Polar metabolites in serum of male Swiss Webster mice mono-colonized with an Anaerostipes strain

Germ-free Swiss Webster mice were colonized with a single human gut isolate of Anaerostipes, a butyrate-producing Firmicute. Serum was taken nine days later and analysed by HILIC LC-MS in positive ion mode. Features were annotated against a library of authentic standards.

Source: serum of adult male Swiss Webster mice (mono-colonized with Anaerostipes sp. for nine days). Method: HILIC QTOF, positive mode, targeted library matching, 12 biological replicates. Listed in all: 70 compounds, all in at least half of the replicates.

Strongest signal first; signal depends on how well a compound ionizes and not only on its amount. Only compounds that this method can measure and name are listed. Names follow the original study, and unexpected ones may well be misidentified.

| rank | name | found in |
| --- | --- | --- |
| 1 | Betaine | 12/12 |
| 2 | Glycerophosphocholine | 12/12 |
| 3 | Acetylcarnitine | 12/12 |
| 4 | Creatinine | 12/12 |
| 5 | Creatine | 12/12 |
| 6 | Trigonelline | 12/12 |
| 7 | Arginine | 12/12 |
| 8 | Leucine or Norleucine | 7/12 |
| 9 | Lysine | 12/12 |
| 10 | Allo-isoleucine or Isoleucine | 12/12 |
| 11 | Phenylalanine | 12/12 |
| 12 | Glutamine | 12/12 |
| 13 | Methionine | 12/12 |
| 14 | Alanine | 12/12 |
| 15 | Histidine | 12/12 |
| 16 | Citrulline | 12/12 |
| 17 | N6,N6,N6-Trimethyllysine | 12/12 |
| 18 | 1-Methylnicotinamide | 12/12 |
| 19 | Ornithine | 12/12 |
| 20 | Threonine | 7/12 |
| 21 | 4-Guanidinobutanoic acid | 7/12 |
| 22 | Tryptophan | 12/12 |
| 23 | MG 18:1 | 12/12 |
| 24 | Deoxycarnitine | 7/12 |
| 25 | 1-Methylguanidine | 7/12 |
| 26 | Spermine | 7/12 |
| 27 | Glycine | 7/12 |
| 28 | Cytosine | 12/12 |
| 29 | Glutamic acid | 7/12 |
| 30 | Serine | 12/12 |
| 31 | Serotonin | 12/12 |
| 32 | Putrescine | 12/12 |
| 33 | Trimethylamine N-oxide | 7/12 |
| 34 | Histamine | 12/12 |
| 35 | Asparagine | 12/12 |
| 36 | Thiamine | 7/12 |
| 37 | Taurine | 7/12 |
| 38 | Octanoylglycine | 12/12 |
| 39 | Deoxycytidine | 12/12 |
| 40 | Adipic acid | 12/12 |
| 41 | Cytidine | 7/12 |
| 42 | N-Acetyllysine | 12/12 |
| 43 | Arabitol | 12/12 |
| 44 | 2-Aminoadipic acid | 7/12 |
| 45 | Tyrosine | 7/12 |
| 46 | Homocitrulline | 7/12 |
| 47 | Aspartic acid | 7/12 |
| 48 | Catechol | 12/12 |
| 49 | Hypotaurine | 7/12 |
| 50 | Kynurenine | 7/12 |
| 51 | Suberic acid | 7/12 |
| 52 | 3-Chlorotyrosine | 7/12 |
| 53 | Agmatine | 7/12 |
| 54 | Kynurenic acid | 7/12 |
| 55 | N-Acetylputrescine | 7/12 |
| 56 | Tauroursodeoxycholic acid | 7/12 |
| 57 | 5-Hydroxylysine | 7/12 |
| 58 | 3,5-Dimethoxyphenol | 12/12 |
| 59 | Carnosine | 7/12 |
| 60 | Riboflavin | 7/12 |
| 61 | 3-Hydroxyanthranilic acid or Salicylhydroxamic acid | 7/12 |
| 62 | S-Adenosylhomocysteine | 7/12 |
| 63 | Raffinose | 7/12 |
| 64 | 3-(4-Hydroxyphenyl)propionic acid or Methyl 4-hydroxyphenylacetate | 7/12 |
| 65 | Sorbic acid | 7/12 |
| 66 | Cystathionine | 7/12 |
| 67 | Ophthalmic acid | 7/12 |
| 68 | Diethyl succinate | 7/12 |
| 69 | Xanthurenic acid | 7/12 |
| 70 | Ursocholic acid | 7/12 |

Betaine, glycerophosphocholine and acetylcarnitine are the most intense features, followed by creatine, creatinine and trigonelline. Trimethylamine N-oxide, which the liver forms from trimethylamine released by gut microbes, is detected at low levels. Several low-intensity annotations rest only on retention time and mass and should be treated cautiously.